Kcna2 (Potassium voltage-gated channel subfamily A member 2), Rattus norvegicus

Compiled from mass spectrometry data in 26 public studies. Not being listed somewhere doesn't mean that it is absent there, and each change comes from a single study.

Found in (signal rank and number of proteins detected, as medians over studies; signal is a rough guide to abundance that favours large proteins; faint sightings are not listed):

  spinal dorsal horn [rank 500 of 1700 (1 study)]
  frontal cortex [rank 930 of 5800 (2 studies, 590 to 1300)]
  spinal cord [rank 1100 of 5500 (4 studies, 950 to 1300)]
  brain [rank 1000 of 3300 (7 studies, 680 to 1900)]
  neocortex [rank 1000 of 3300 (1 study)]
  medial amygdala [rank 1400 of 4500 (1 study)]
  hippocampus [rank 1800 of 4800 (7 studies, 810 to 4200)]
  cerebellar white matter [rank 2300 of 4900 (1 study)]
  nucleus accumbens [rank 3000 of 5900 (2 studies, 2700 to 3300)]
  cerebellum molecular layer [rank 3000 of 5100 (1 study)]
  medial prefrontal cortex [rank 2900 of 4500 (1 study)]
  trigeminal ganglion [rank 3200 of 4800 (1 study)]

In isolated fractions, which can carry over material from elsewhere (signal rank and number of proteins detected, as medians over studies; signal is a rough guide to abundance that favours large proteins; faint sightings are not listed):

  prefrontal cortex, synaptosomes [rank 480 of 1800 (1 study)]
  frontal cortex, synaptosomes [rank 940 of 6700 (1 study)]

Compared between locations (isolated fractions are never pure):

  Rattus norvegicus; brain vs liver: quantified only in brain (n=3)
  Rattus norvegicus; liver vs brain: 3.8x lower (n=8, technical repeats)